Glycine max Outer envelope membrane protein 7 (LOC100527604)

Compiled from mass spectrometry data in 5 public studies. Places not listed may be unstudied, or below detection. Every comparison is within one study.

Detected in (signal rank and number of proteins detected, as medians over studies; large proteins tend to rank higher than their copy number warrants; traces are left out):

leaf (Glycine max with Tetranychus urticae) | no. 440 of 840 (1 study)
leaf | no. 650 of 1800 (3 studies, 420 to 760)
alternative protein food | no. 2100 of 4300 (1 study)
root | no. 2900 of 5500 (1 study)

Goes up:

flooding (2 days) vs non-flooded, in mutant line [roots including hypocotyl of 4-day-old soybean seedlings, flooding-tolerant mutant line]: 1.6x (n=3)